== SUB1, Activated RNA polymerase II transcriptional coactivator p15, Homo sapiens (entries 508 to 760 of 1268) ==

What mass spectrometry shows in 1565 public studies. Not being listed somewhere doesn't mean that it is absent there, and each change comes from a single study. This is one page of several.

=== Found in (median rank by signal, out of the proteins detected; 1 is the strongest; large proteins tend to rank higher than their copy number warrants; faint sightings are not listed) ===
  H226 cells [no. 640 of 3100 (1 study)]
  prostate cancer cells [no. 1000 of 8400 (2 studies, 620 to 1500)]
  chorionic villi [no. 440 of 1500 (1 study)]
  subcutaneous adipose tissue [no. 720 of 3900 (3 studies, 630 to 2200)]
  A549-hACE2 cells (Homo sapiens with Severe acute respiratory syndrome coronavirus 2) [no. 940 of 6700 (1 study)]
  proximal tubular epithelial cells [no. 920 of 6400 (1 study)]
  brain microvascular endothelial cells [no. 800 of 4900 (5 studies, 240 to 1500)]
  SUIT-2 cells [no. 550 of 2300 (2 studies, 410 to 700)]
  pancreatic ductal adenocarcinoma xenograft (Homo sapiens with Mus musculus) [no. 610 of 2800 (1 study)]
  iPSC-derived neural stem cells (Homo sapiens with Zika virus) [no. 450 of 1500 (1 study)]
  placenta [no. 460 of 1600 (3 studies, 390 to 650)]
  Burkitt lymphoma tumor [no. 810 of 4900 (1 study)]
  pancreatic islets [no. 800 of 4700 (3 studies, 660 to 1400)]
  hTERT RPE-1 cells [no. 990 of 7100 (3 studies, 580 to 2200)]
  MDA-MB-231-LM2 cells [no. 880 of 5600 (1 study)]
  trophoblast stem cells [no. 850 of 5200 (2 studies, 220 to 1500)]
  iPSC-derived neural stem cells [no. 460 of 1500 (1 study)]
  pancreatic tumor [no. 850 of 5100 (4 studies, 560 to 1800)]
  mature scar [no. 450 of 1400 (1 study)]
  diffuse intrinsic pontine glioma cells [no. 610 of 2600 (1 study)]
  HaCaT cells [no. 570 of 2300 (10 studies, middle half 490 to 890)]
  NT2-D1 cells [no. 830 of 4800 (1 study)]
  stem cell-derived cerebral organoids [no. 900 of 5600 (1 study)]
  mesenchymal stem cells [no. 830 of 4800 (4 studies, 680 to 1000)]
  A549-ACE2 cells (Homo sapiens with Severe acute respiratory syndrome-related coronavirus) [no. 910 of 5700 (1 study)]
  2-cell embryo [no. 940 of 6100 (1 study)]
  choroid plexus organoids [no. 960 of 6300 (1 study)]
  primary hepatocytes [no. 850 of 4900 (3 studies, 800 to 920)]
  RPTEC/TERT1 cells [no. 700 of 3300 (2 studies, 550 to 850)]
  cancer-associated fibroblasts [no. 1000 of 6700 (2 studies, 610 to 1400)]
  skin organoid epidermis [no. 1000 of 7100 (1 study)]
  fibroblasts (Homo sapiens with human cytomegalovirus) [no. 990 of 6600 (1 study)]
  Caki-2 cells [no. 560 of 2100 (2 studies, 360 to 760)]
  Capan-2 cells [no. 600 of 2400 (3 studies, 380 to 750)]
  jejunal enterocytes [no. 960 of 6200 (1 study)]
  iPSC-derived cortical neurons [no. 900 of 5500 (2 studies, 280 to 1500)]
  WM239A cells [no. 1000 of 7200 (1 study)]
  jejunal enteroids [no. 1000 of 6700 (1 study)]
  cultured adipocytes [no. 950 of 6000 (1 study)]
  inner annulus fibrosus [no. 380 of 970 (1 study)]
  liver sinusoidal endothelial cells [no. 1000 of 6800 (1 study)]
  interventricular septum [no. 910 of 5400 (1 study)]
  1321N1 cells [no. 1300 of 11000 (1 study)]
  OV81.2 cells [no. 1100 of 7200 (1 study)]
  A549 cells (Homo sapiens with Influenza B virus) [no. 910 of 5300 (1 study)]
  synovial fibroblasts [no. 800 of 4100 (2 studies, 290 to 1300)]
  right atrial appendage [no. 780 of 3900 (1 study)]
  renal proximal tubular epithelial cells [no. 1100 of 7500 (1 study)]
  EGI-1 cells [no. 960 of 5800 (1 study)]
  meningioma [no. 410 of 1100 (3 studies, 170 to 980)]
  Huh7 cells (Homo sapiens with Dengue virus) [no. 540 of 1800 (1 study)]
  MUTZ-3 cells [no. 810 of 4200 (1 study)]
  dermal microvascular endothelial cells [no. 1000 of 6700 (2 studies, 300 to 1800)]
  astrocytes [no. 800 of 4000 (3 studies, 730 to 900)]
  A431/CCKBR cells [no. 750 of 3500 (1 study)]
  air-liquid interface bronchial epithelial cultures (Homo sapiens with Rhinovirus C) [no. 560 of 1900 (1 study)]
  cortical neurons [no. 590 of 2200 (1 study)]
  sputum [no. 500 of 1600 (2 studies, 340 to 660)]
  differentiated SH-SY5Y cells [no. 460 of 1300 (1 study)]
  urinary bladder [no. 700 of 3100 (2 studies, 660 to 750)]
  pancreatic β-like cell spheroids [no. 620 of 2400 (1 study)]
  iPSC-derived retinal pigment epithelium [no. 1100 of 7600 (1 study)]
  RPE1 cells [no. 790 of 3800 (4 studies, 670 to 1300)]
  SW48 cells [no. 740 of 3400 (1 study)]
  brainstem organoids [no. 700 of 3000 (1 study)]
  osteoblasts [no. 1100 of 7100 (1 study)]
  bladder cancer cell lines [no. 900 of 4900 (1 study)]
  bone marrow-derived mesenchymal stromal cells [no. 330 of 650 (1 study)]
  ascending colon [no. 620 of 2300 (1 study)]
  renal proximal tubular epithelial cells (Homo sapiens with BK polyomavirus) [no. 1100 of 7500 (1 study)]
  WaGa cells (Homo sapiens with Merkel cell polyomavirus) [no. 840 of 4200 (1 study)]
  myotubes [no. 650 of 2500 (3 studies, 310 to 1200)]
  kidney [no. 680 of 2700 (8 studies, middle half 550 to 880)]
  adipose tissue mast cells [no. 710 of 3000 (1 study)]
  LNCaP-abl cells [no. 570 of 1900 (1 study)]
  HSC-6 cells [no. 740 of 3200 (1 study)]
  iPSC-derived skeletal muscle cells [no. 450 of 1200 (1 study)]
  lymphoblastoid cells [no. 790 of 3600 (2 studies, 670 to 910)]
  anterior lens capsule [no. 970 of 5500 (1 study)]
  MelJuSo cells [no. 940 of 5000 (2 studies, 370 to 1500)]
  iPSC-derived neural stem cells (Homo sapiens with Dengue virus) [no. 510 of 1500 (1 study)]
  1BR3-hTERT cells [no. 1100 of 7400 (1 study)]
  HPAF-II cells [no. 690 of 2700 (3 studies, 230 to 730)]
  Ewing sarcoma xenograft tumors (Homo sapiens with Mus musculus) [no. 990 of 5600 (1 study)]
  alveolar type 2 epithelial cells [no. 680 of 2600 (1 study)]
  breast [no. 640 of 2300 (6 studies, 250 to 1500)]
  meibomian gland carcinoma cells [no. 820 of 3800 (1 study)]
  HCC827 cells [no. 900 of 4500 (2 studies, 480 to 1300)]
  SK-N-SH cells (Homo sapiens with Japanese encephalitis virus) [no. 760 of 3200 (1 study)]
  Hs 766T cells [no. 660 of 2400 (2 studies, 580 to 740)]
  hepatocyte spheroids [no. 760 of 3200 (3 studies, 580 to 930)]
  UM-UC-3 cells [no. 870 of 4100 (2 studies, 330 to 1400)]
  SiHa cells (Homo sapiens with Human papillomavirus type 16) [no. 850 of 3900 (1 study)]
  SK-N-SH cells (Homo sapiens with West Nile virus) [no. 770 of 3200 (1 study)]
  nasal epithelium ALI culture (Homo sapiens with Severe acute respiratory syndrome coronavirus 2) [no. 890 of 4300 (1 study)]
  U251 cells [no. 1000 of 5400 (3 studies, 290 to 1200)]
  SK-MEL-28 cells [no. 1100 of 7000 (2 studies, 1100 to 1200)]
  pancreatic tumor epithelium [no. 770 of 3200 (1 study)]
  pheochromocytoma cells [no. 830 of 3600 (1 study)]
  pelvis bone marrow [no. 1000 of 5500 (1 study)]
  nasal epithelium ALI culture [no. 900 of 4300 (1 study)]
  Huh7 cells (Homo sapiens with Poliovirus) [no. 580 of 1800 (1 study)]
  MKL-1 cells (Homo sapiens with Merkel cell polyomavirus) [no. 860 of 3900 (1 study)]
  exocrine pancreas parenchyma [no. 690 of 2500 (1 study)]
  iPSC-derived astrocytes [no. 1100 of 6800 (4 studies, 660 to 2100)]
  lung microvascular endothelial cells [no. 940 of 4600 (1 study)]
  epidermis [no. 660 of 2300 (3 studies, 450 to 950)]
  ACHN cells [no. 810 of 3400 (1 study)]
  bone marrow mesenchymal stem cells [no. 880 of 4000 (3 studies, 600 to 1100)]
  C-28/I2 cells [no. 860 of 3800 (1 study)]
  skin [no. 790 of 3200 (12 studies, middle half 550 to 1100)]
  paraganglioma [no. 820 of 3500 (1 study)]
  SW1990 cells [no. 1200 of 7000 (1 study)]
  N/TERT keratinocytes [no. 970 of 4700 (1 study)]
  spinal cord [no. 410 of 820 (1 study)]
  MO3.13 cells [no. 540 of 1400 (2 studies, 450 to 630)]
  liver [no. 970 of 4700 (21 studies, middle half 710 to 1200)]
  SW480 and SW620 cells [no. 860 of 3700 (1 study)]
  HFF-1 cells [no. 980 of 4700 (4 studies, 130 to 1700)]
  acute myeloid leukemia cells [no. 940 of 4300 (1 study)]
  HFE145 cells [no. 700 of 2400 (1 study)]
  SK-N-SH cells [no. 830 of 3300 (1 study)]
  Ewing sarcoma cells [no. 1200 of 7300 (1 study)]
  HCCLM3 cells [no. 1100 of 5800 (1 study)]
  lung alveoli [no. 600 of 1700 (1 study)]
  SNU-423 cells [no. 1200 of 6600 (1 study)]
  BT12 cells [no. 710 of 2400 (1 study)]
  HepaRG cells [no. 690 of 2200 (3 studies, 630 to 1400)]
  glioblastoma [no. 860 of 3400 (8 studies, middle half 430 to 1300)]
  subplate [no. 420 of 830 (1 study)]
  articular chondrocytes [no. 1200 of 7200 (1 study)]
  pancreatic duct-like organoids [no. 1100 of 5200 (2 studies, 710 to 1400)]
  vertebral bone marrow [no. 410 of 760 (1 study)]
  olfactory bulb [no. 850 of 3300 (1 study)]
  iPSC-derived neuronal cells [no. 1300 of 7600 (1 study)]
  bronchoalveolar lavage fluid (Homo sapiens with Severe acute respiratory syndrome coronavirus 2) [no. 400 of 720 (1 study)]
  urothelial cells [no. 1300 of 7500 (1 study)]
  Ramos cells [no. 1000 of 4500 (5 studies, 500 to 1800)]
  ileal surface epithelium [no. 490 of 1100 (1 study)]
  retina [no. 960 of 4100 (2 studies, 820 to 1100)]
  HPDE cells [no. 760 of 2500 (1 study)]
  cultured breast cell line [no. 1300 of 6900 (1 study)]
  dental pulp stem cells [no. 1000 of 4400 (1 study)]
  451Lu cells [no. 960 of 4000 (1 study)]
  keratinocytes [no. 980 of 4100 (6 studies, 210 to 1200)]
  Huh1 cells [no. 1200 of 5900 (2 studies, 220 to 2100)]
  SF188 cells [no. 800 of 2800 (1 study)]
  pleura [no. 1100 of 5500 (1 study)]
  coronary artery [no. 460 of 880 (1 study)]
  HFF-1 cells (Homo sapiens with Human betaherpesvirus 5) [no. 1100 of 5100 (1 study)]
  breast lobules [no. 460 of 900 (1 study)]
  HSMM-C3 cells [no. 990 of 4100 (1 study)]
  bone marrow leukemic blasts [no. 720 of 2200 (1 study)]
  BT40 cells [no. 1100 of 4600 (1 study)]
  A-498 cells [no. 1100 of 5300 (2 studies, 760 to 1500)]
  HEK293T cells (Homo sapiens with Human immunodeficiency virus 1) [no. 440 of 800 (1 study)]
  perirhinal cortex [no. 1100 of 4900 (1 study)]
  GP2d cells [no. 1200 of 6200 (1 study)]
  SQ20B cells [no. 880 of 3200 (1 study)]
  urothelial cells (Homo sapiens with BK polyomavirus) [no. 1400 of 7500 (1 study)]
  myocardium [no. 830 of 2800 (1 study)]
  epiretinal membrane [no. 530 of 1200 (1 study)]
  NUGC-4 cells [no. 760 of 2300 (1 study)]
  RMG-1 cells [no. 790 of 2500 (1 study)]
  myoblasts [no. 810 of 2700 (2 studies, 570 to 1100)]
  A673 cells [no. 1200 of 5900 (2 studies, 1100 to 1300)]
  glomeruli [no. 980 of 3800 (2 studies, 890 to 1100)]
  PL45 cells [no. 780 of 2500 (1 study)]
  monocytes (Homo sapiens with Zika virus) [no. 840 of 2800 (1 study)]
  92-1 cells [no. 860 of 2900 (1 study)]
  luminal progenitor cells [no. 1200 of 5800 (1 study)]
  pancreas [no. 950 of 3600 (6 studies, 280 to 1900)]
  CHLA-266 cells [no. 830 of 2700 (1 study)]
  motor cortex [no. 880 of 3000 (1 study)]
  hESC-derived organoids [no. 1300 of 7200 (1 study)]
  stem cell-derived cardiomyocyte aggregates [no. 1000 of 4000 (1 study)]
  hippocampal graft (Homo sapiens with Mus musculus) [no. 1400 of 7600 (1 study)]
  germinal vesicle oocytes [no. 1300 of 6000 (1 study)]
  RH36 cells [no. 1100 of 4300 (1 study)]
  gingival fibroblasts (Homo sapiens with Human alphaherpesvirus 1) [no. 1200 of 5200 (1 study)]
  adipocytes [no. 1000 of 3700 (2 studies, 900 to 1100)]
  prostate tumor orthograft (Homo sapiens with Mus musculus) [no. 900 of 3000 (1 study)]
  fibroblastic foci [no. 750 of 2000 (2 studies, 700 to 790)]
  infrarenal aorta [no. 810 of 2300 (1 study)]
  Purkinje cells [no. 970 of 3400 (1 study)]
  bone marrow mesenchymal stromal cells [no. 1200 of 4800 (2 studies)]
  glioblastoma stem cells [no. 980 of 3400 (1 study)]
  mammary gland [no. 520 of 950 (1 study)]
  HFFF2 cells (Homo sapiens with Human betaherpesvirus 5) [no. 1400 of 6800 (1 study)]
  peripheral blood leukemia cells [no. 1300 of 5600 (3 studies, 810 to 1300)]
  right atrium [no. 1200 of 5200 (2 studies, 1100 to 1300)]
  ABC-1 cells [no. 980 of 3300 (1 study)]
  endothelial cells [no. 1100 of 4300 (1 study)]
  cardiac microtissue [no. 990 of 3300 (1 study)]
  menstrual blood-derived mesenchymal stem cells [no. 620 of 1300 (1 study)]
  white blood cells [no. 790 of 2100 (2 studies, 220 to 1400)]
  C-33 A cells [no. 640 of 1400 (1 study)]
  visceral adipose tissue [no. 690 of 1600 (1 study)]
  kidney tubules [no. 1200 of 5000 (1 study)]
  myoblasts (Homo sapiens with Zika virus) [no. 1000 of 3300 (1 study)]
  dermal interstitial fluid [no. 630 of 1300 (1 study)]
  adrenal gland [no. 1400 of 6300 (3 studies, 530 to 3000)]
  lung airway cells [no. 680 of 1500 (1 study)]
  retinal pigment epithelium [no. 1500 of 7100 (1 study)]
  decidua [no. 770 of 1900 (1 study)]
  neural retina [no. 510 of 810 (1 study)]
  heart left ventricle [no. 1300 of 5500 (3 studies, 1200 to 2100)]
  NP/inner annulus fibrosus [no. 570 of 990 (1 study)]
  kidney cortex [no. 1100 of 3600 (2 studies, 170 to 2000)]
  ovarian clear cell carcinoma cells [no. 1400 of 6100 (1 study)]
  hepatocytes [no. 1100 of 3500 (7 studies, 660 to 1500)]
  drain fluid [no. 700 of 1500 (1 study)]
  placental villi (Homo sapiens with Zika virus) [no. 1000 of 3200 (1 study)]
  bronchoalveolar lavage fluid [no. 700 of 1400 (2 studies, 480 to 910)]
  dental pulp [no. 540 of 870 (1 study)]
  gingival crevicular fluid [no. 550 of 880 (1 study)]
  CA1 region of hippocampus [no. 1300 of 5300 (1 study)]
  OMM2.3 cells [no. 1100 of 3300 (1 study)]
  HFFF2 cells [no. 1500 of 6700 (1 study)]
  heart [no. 1100 of 3500 (4 studies, 580 to 1300)]
  entorhinal cortex [no. 1300 of 4800 (1 study)]
  GSC456 glioblastoma stem cells [no. 1600 of 7000 (1 study)]
  cerebellum [no. 1100 of 3700 (5 studies, 870 to 1600)]
  enteroids [no. 1500 of 6300 (1 study)]
  honeycomb cyst airway [no. 1100 of 3500 (1 study)]
  midbrain organoids [no. 1200 of 4400 (2 studies, 690 to 1800)]
  dorsal subventricular zone [no. 520 of 770 (1 study)]
  gastric tumor tissue [no. 720 of 1500 (1 study)]
  femoral artery [no. 1100 of 3600 (1 study)]
  MCF7 and T47D cells [no. 1600 of 7400 (1 study)]
  trigeminal ganglion [no. 900 of 2300 (1 study)]
  placental villi [no. 1100 of 3200 (1 study)]
  ECRF24 cells [no. 1100 of 3300 (1 study)]
  glioblastoma tumor [no. 1100 of 3100 (1 study)]
  thoracic aorta [no. 1600 of 6800 (1 study)]
  bronchial epithelial cells [no. 1200 of 3700 (3 studies, 1100 to 2900)]
  distal colon [no. 760 of 1600 (1 study)]
  pancreatic stroma [no. 860 of 2000 (1 study)]
  HEK293T cells (Homo sapiens with Human immunodeficiency virus 2) [no. 560 of 820 (1 study)]
  cerebellar cortex [no. 660 of 1100 (2 studies, 360 to 950)]
  endometrial stromal cells [no. 700 of 1300 (1 study)]
  foreskin fibroblasts [no. 1100 of 3000 (3 studies, 760 to 1700)]
  outer annulus fibrosus [no. 760 of 1500 (1 study)]
  HFFF-TERT fibroblasts (Homo sapiens with human cytomegalovirus) [no. 1500 of 5800 (1 study)]
  LS1034 cells [no. 1700 of 7900 (1 study)]
  LN-229 cells [no. 1100 of 2900 (1 study)]
  A549 cells (Homo sapiens with Human adenovirus C serotype 5) [no. 1500 of 5600 (1 study)]
  frontal cortex [no. 1300 of 4100 (3 studies, 620 to 1300)]
  maternal-fetal contact region [no. 700 of 1200 (1 study)]
  left atrium [no. 1500 of 5300 (1 study)]
  internal thoracic artery endothelial cells [no. 1100 of 3000 (1 study)]
  proximal colon [no. 800 of 1600 (1 study)]
  cerebral cortex [no. 1400 of 4600 (6 studies, 310 to 1900)]